# Homo sapiens PABIR2 (PABIR family member 2)

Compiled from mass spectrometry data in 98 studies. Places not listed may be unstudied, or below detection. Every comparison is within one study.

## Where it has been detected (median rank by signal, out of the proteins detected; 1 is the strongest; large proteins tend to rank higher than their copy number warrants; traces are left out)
  HPAF-II cells; no. 1800 of 3800 (2 studies, 1400 to 2200)
  colon cancer cells; no. 2300 of 6100 (1 study)
  HCT116 cells; no. 2800 of 6300 (15 studies, middle half 2500 to 3800)
  pancreatic cancer cell lines; no. 2300 of 3500 (1 study)
  SW620 cells; no. 3500 of 6800 (2 studies, 3100 to 3900)
  HT-29 cells; no. 3900 of 8300 (2 studies, 3300 to 4400)
  A375 cells; no. 3800 of 7400 (2 studies, 3700 to 3900)
  MDA-MB-468 cells; no. 4600 of 11000 (1 study)
  HEK293T cells; no. 4000 of 7600 (5 studies, 1800 to 5700)
  iPSC-derived cardiomyocytes; no. 3900 of 6000 (1 study)
  hESC-derived organoids; no. 4300 of 7200 (1 study)
  PANC-1 cells; no. 4500 of 7800 (1 study)
  cerebral organoids; no. 4400 of 7200 (2 studies, 3500 to 5200)
  LP-1 cells; no. 4700 of 8100 (1 study)
  RC-K8 cells; no. 4800 of 7800 (1 study)
  HEK293 cells; no. 4600 of 7300 (9 studies, middle half 3800 to 5200)
  SW480 cells; no. 5100 of 8500 (3 studies, 3700 to 5800)
  OPM-2 cells; no. 5000 of 8100 (1 study)
  KBM-7 cells; no. 4900 of 7500 (1 study)
  U2OS cells; no. 5400 of 9300 (2 studies, 5000 to 5900)
  EBC-1 cells; no. 4700 of 7100 (1 study)
  MCF-7 cells; no. 4800 of 7100 (2 studies, 3400 to 6100)
  NCI-H1975 cells; no. 5000 of 7900 (1 study)
  renal proximal tubular epithelial cells; no. 4900 of 7500 (1 study)
  renal proximal tubular epithelial cells (Homo sapiens with BK polyomavirus); no. 5000 of 7500 (1 study)
  urothelial cells (Homo sapiens with BK polyomavirus); no. 5100 of 7500 (1 study)
  Flp-In 293 cells; no. 5100 of 7700 (1 study)
  HAP1 cells; no. 5400 of 8600 (3 studies, 4900 to 5900)
  urothelial cells; no. 5100 of 7500 (1 study)
  HEK293 Flp-In cells; no. 5800 of 8400 (1 study)
  T-REx-293 cells; no. 6000 of 8900 (1 study)
  Merkel cell carcinoma xenograft tumor (Homo sapiens with Mus musculus); no. 6900 of 11000 (1 study)
  prostate cancer cells; no. 6500 of 9600 (1 study)

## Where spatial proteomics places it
  cytosol; HEK293 cells

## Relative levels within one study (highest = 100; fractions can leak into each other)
  haematopoietic and lymphoid cancer cell lines 100, large intestine cancer cell lines 88, stomach cancer cell lines 63, pancreas cancer cell lines 62, down to thyroid cancer cells 29
  BT-549 cells 100, MCF7 cells 90, LCC2 cells 83, HCC1937 cells 68, down to HCC1187 cells 45
  BT-549 cells 100, MDA-MB-468 cells 74, HCC1937 cells 70, MDA-MB-231 cells 69, down to HCC1599 cells 53
  HCT116 cells 100, HEK293T cells 26, RPE1 cells 14, U2OS cells 11

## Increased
  embryoid body differentiation vs undifferentiated stem cells — embryoid bodies differentiated from human HS980 embryonic stem cells vs human HS980 embryonic stem cells — 1.5-fold (n=3)
  5 µM FRB44 vs untreated — patient-derived GNS166 glioma stem cells cultured as adherent neural stem cell cultures — 2-fold (n=4)
  5 µM FRB56 vs untreated — patient-derived GNS166 glioma stem cells cultured as adherent neural stem cell cultures — 3.3-fold (n=4)
  40 µM berberine vs DMSO control — human HCT116 colon cancer cells — quantified only in 40 µM berberine (n=3, technical repeats)
  chronic heat stress 39 °C for 1 day vs 37 °C, wild type — human HEK293T cells — 2.9-fold (n=3)
  chronic heat stress 39 °C for 4 days vs 37 °C, wild type — human HEK293T cells — 3-fold (n=3)
  chronic heat stress 39 °C for 1 day vs 37 °C, Hsp90α knockout — human HEK293T cells — 14-fold (n=3)
  chronic heat stress 39 °C for 4 days vs 37 °C, Hsp90α knockout — human HEK293T cells — 8.1-fold (n=3)
  DMAG-17 (3 days) vs untreated — proliferative early-passage human IMR90 lung fibroblasts — 1.6-fold (n=3)
  day 2 vs day 0 of neuronal differentiation — H9 human embryonic stem cells differentiating into induced neurons by NGN2 induction — 1.3-fold (n=2)
  day 4 vs day 0 of neuronal differentiation — H9 human embryonic stem cells differentiating into induced neurons by NGN2 induction — 6-fold (n=2)
  day 6 vs day 0 of neuronal differentiation — H9 human embryonic stem cells differentiating into induced neurons by NGN2 induction — 5.7-fold (n=2)
  day 8 vs day 0 of neuronal differentiation — H9 human embryonic stem cells differentiating into induced neurons by NGN2 induction — 5.9-fold (n=2); this study has 3 more such comparisons
  long-term estrogen-deprived (LTED) vs parental, both serum-starved and unstimulated — human MCF7 breast cancer cells — 6.9-fold (n=3)
  tamoxifen-resistant (TAMR) vs parental, both serum-starved and unstimulated — human MCF7 breast cancer cells — 3.1-fold (n=3)
  long-term estrogen-deprived (LTED) cells in their own estrogen-free medium vs parental cells in normal medium — human MCF7 breast cancer cells — 2.4-fold (n=3)
  tamoxifen-resistant (TAMR) cells with 4-hydroxytamoxifen vs parental cells in normal medium — human MCF7 breast cancer cells — 2.8-fold (n=3)
  RMC-7977 (168 h) vs DMSO — human PANC-1 pancreatic cancer cells — 2.8-fold (n=3)
  2% DMSO vs N2B27 medium without DMSO — human naive pluripotent stem cells differentiated in 2D culture toward trophectoderm — 1.7-fold

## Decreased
  CR-1-31-B (10 nM, 36 h) vs DMSO — human A375 melanoma cells — quantified only in A375 DMSO (n=4)
  PCM554 vs control — human colon cancer epithelial cells in culture — 1.8-fold (n=3)
  covalent PIN1 inhibitor CL41 vs DMSO — cultured human cells — 1.6-fold (n=2)
  covalent PIN1 inhibitor CL71 vs DMSO — cultured human cells — 1.4-fold (n=2)
  gefitinib-resistant HCC827/GR vs parental HCC827 — human HCC827 lung adenocarcinoma cells — 1.8-fold (n=3)
  BRG1 knockout after 8 months vs early time point — human HCT116 colorectal cancer cells — 1.8-fold (n=2)
  MRPS31 knockout vs wild type — human HEK293 cells — 3.8-fold (n=4)
  MG132 vs DMSO in complete medium — human HEK293T cells — 1.7-fold (n=4)
  MG132 vs DMSO in cysteine-free medium — human HEK293T cells — 1.9-fold (n=4)
  10 µM DUBTAC A1 (48 h) vs DMSO — human Huh7 cells — 3-fold (n=3)
  palbociclib (7 days) vs DMSO, in serum-containing medium — human MDA-MB-231 breast cancer cells — 1.8-fold (n=2)
  palbociclib (7 days) vs DMSO, serum-free medium for the last 24 h — human MDA-MB-231 breast cancer cells — 1.5-fold (n=3)
  E14 (1 µM, 18 h) vs DMSO — human MM.1S multiple myeloma cells — 1.7-fold (n=4)
  differentiation for 10 days vs undifferentiated, wild type — human SH-SY5Y neuroblastoma cells — 1.9-fold (n=3)

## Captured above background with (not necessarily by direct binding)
  PLK1-3HA pull-down vs control pull-down — anti-HA pull-downs from human cultured cells arrested in mitosis with nocodazole and treated with BI-2536 — 19-fold (n=6)
  BirA*-ARGLU1 pull-down vs BirA* alone, both vehicle-treated — BioID streptavidin pull-downs of BirA*-ARGLU1 from human Flp-In T-REx 293 cells vs streptavidin pull-downs of BirA* control from human Flp-In T-REx 293 cells — quantified only in ARGLU1 vehicle (n=2)

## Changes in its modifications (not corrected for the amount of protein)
  S115 phosphorylation (Q7Z309): CT45 siRNA vs control siRNA, carboplatin — human 59M ovarian cancer cells — 1.6-fold lower (n=4)
  S115 phosphorylation (Q7Z309): HBSS starvation (1 h) vs fed DMEM — human A549 cells — 1.9-fold higher (n=6)
  S115 phosphorylation (Q7Z309): activation for 6 h vs unstimulated — human Jurkat T cells — 1.7-fold lower (n=3)
  S115 and/or S119 phosphorylation (Q7Z309): monkeypox virus infection (24 h) vs mock — human foreskin fibroblast HFF-1 cells — 1.9-fold lower (n=5)
  S115 and/or S119 phosphorylation (Q7Z309): cisplatin for 24 h vs untreated, V5-CT45 cells — human OVCAR5 ovarian cancer cells — 2-fold higher (n=4)
  S115 and/or S119 phosphorylation (Q7Z309): 10 µM L41 (72 h) vs untreated — human U251 glioblastoma cells — 1.8-fold higher (n=4)
  S119 phosphorylation (Q7Z309): CT45 siRNA vs control siRNA, carboplatin — human 59M ovarian cancer cells — 1.6-fold lower (n=4)
  S119 phosphorylation (Q7Z309): SARS-CoV-2 infection (24 h) vs mock — human A549-ACE2 cells — 2.6-fold lower (n=3)
  S119 phosphorylation (Q7Z309): activation for 6 h vs unstimulated — human Jurkat T cells — 1.7-fold lower (n=3)
  S119 phosphorylation (Q7Z309): SCF (30 min) vs untreated — human skin-derived mast cells cultured from skin — 3.8-fold higher (n=3)
  S119 phosphorylation (Q7Z309): SCF (30 min) vs untreated — human skin-derived mast cells cultured from foreskin tissue — 3.8-fold higher (n=3)
  S119 phosphorylation (Q7Z309): MRTX1257 (72 h) vs DMSO — human SW837 colorectal cancer cells — 1.4-fold higher (n=4)
  S130 phosphorylation (Q7Z309): Salmonella infection (30 min) vs uninfected — human HCT116 cells — 2.6-fold lower (n=3)
  S137 phosphorylation (Q7Z309): hypoxia and glucose deprivation vs normoxia and glucose-replete — human 5637 bladder cancer cells — 3-fold higher (n=3)
  S137 phosphorylation (Q7Z309): 10% serum (10 min) vs untreated — human DLD-1 cells — 1.9-fold lower (n=4)
  S137 phosphorylation (Q7Z309): LB-100 (4 µM, 12 h) vs untreated — human SW-480 colorectal adenocarcinoma cells — 1.6-fold higher (n=4)
  S137 and/or S141 phosphorylation (Q7Z309): SARS-CoV-2 infection (24 h) vs mock — human A549-ACE2 cells — 1.6-fold lower (n=3)
  S137 and/or S141 phosphorylation (Q7Z309): orthochromatic stage vs polychromatophilic stage — FACS-sorted erythroid cells from in vitro differentiation of human CD34+ hematopoietic stem and progenitor cells — 2.3-fold lower (n=4)
  S137 and/or S141 phosphorylation (Q7Z309): cisplatin for 24 h vs untreated, V5-CT45 cells — human OVCAR5 ovarian cancer cells — 2.7-fold higher (n=4)
  S137 and/or S141 phosphorylation (Q7Z309): 10 µM L41 (72 h) vs untreated — human U251 glioblastoma cells — 1.7-fold higher (n=4)
  S137 and/or S141 phosphorylation (Q7Z309): 10 µM ALGERNON (72 h) vs untreated — human U251 glioblastoma cells — 1.6-fold higher (n=4)
  S141 phosphorylation (Q7Z309): Salmonella infection (2 h) vs uninfected — human HCT116 cells — 1.9-fold lower (n=3)
  S141 phosphorylation (Q7Z309): 10% serum (10 min) vs untreated — human ML-1 cells — 1.7-fold lower (n=4)
  S15 phosphorylation (Q7Z309): vvDD-IL2 vaccinia virus infection vs mock — human PANC-1 pancreatic carcinoma cells — 1.6-fold higher (n=4)
  S188 phosphorylation (Q7Z309): Salmonella infection (30 min) vs uninfected — human HCT116 cells — 2.5-fold higher (n=3)
  S188 phosphorylation (Q7Z309): Salmonella infection (2 h) vs uninfected — human HCT116 cells — 2.9-fold higher (n=3)
  S227 phosphorylation (Q7Z309): 10% serum (10 min) vs untreated — human cardiac myocytes (HCM) in culture — 1.5-fold lower (n=4)
  S227 phosphorylation (Q7Z309): 10% serum (10 min) vs untreated — human DLD-1 cells — 1.6-fold lower (n=4)
  S227 phosphorylation (Q7Z309): 10% serum (10 min) vs untreated — human ML-1 cells — 2.3-fold lower (n=4)
  S245 phosphorylation (Q7Z309): 10% serum (10 min) vs untreated — human cardiac myocytes (HCM) in culture — 5.5-fold lower (n=4)
  S245 phosphorylation (Q7Z309): 10% serum (10 min) vs untreated — human DLD-1 cells — 3.1-fold lower (n=4)
  S245 phosphorylation (Q7Z309): 10% serum (10 min) vs untreated — human HaCaT cells — 2.4-fold lower (n=4)
  S245 phosphorylation (Q7Z309): 10% serum (10 min) vs untreated — human ML-1 cells — 2.8-fold lower (n=4)
  S245 phosphorylation (Q7Z309): cisplatin for 24 h vs untreated, V5 control cells — human OVCAR5 ovarian cancer cells — 1.6-fold higher (n=4)
  S25 phosphorylation (Q7Z309): cisplatin for 24 h vs untreated, V5-CT45 cells — human OVCAR5 ovarian cancer cells — 1.5-fold lower (n=4)
  S50 phosphorylation (Q7Z309): tamoxifen-resistant (TAMR) vs parental, both serum-starved and unstimulated — human MCF7 breast cancer cells — 3.1-fold higher (n=3)
  S50 phosphorylation (Q7Z309): okadaic acid vs untreated — human retinal pigment epithelial cells — 1.7-fold lower (n=3)
  S50 phosphorylation (Q7Z309): DYRK1B-SFB overexpression (doxycycline, 36 h) vs DYRK1B control line — human RPE1 epithelial cells — 1.5-fold lower (n=2)
  S50 phosphorylation (Q7Z309): 10 µM L41 (72 h) vs untreated — human U251 glioblastoma cells — 2.1-fold higher (n=4)
  S58 phosphorylation (Q7Z309): kinase-dead DYRK1A(K188R)-SFB vs wild-type DYRK1A-SFB overexpression — human RPE-1 retinal pigment epithelial cells — 1.4-fold higher (n=4)
  T112 phosphorylation (Q7Z309): okadaic acid vs untreated — human retinal pigment epithelial cells — 1.3-fold lower (n=3)
  T112 phosphorylation (Q7Z309): additional 10% serum (10 min) vs untreated — human SU-DHL-4 cells — 12-fold higher (n=4)
  T121 phosphorylation (Q7Z309): DYRK1B-SFB overexpression (doxycycline, 36 h) vs DYRK1B control line — human RPE1 epithelial cells — 1.6-fold higher (n=2)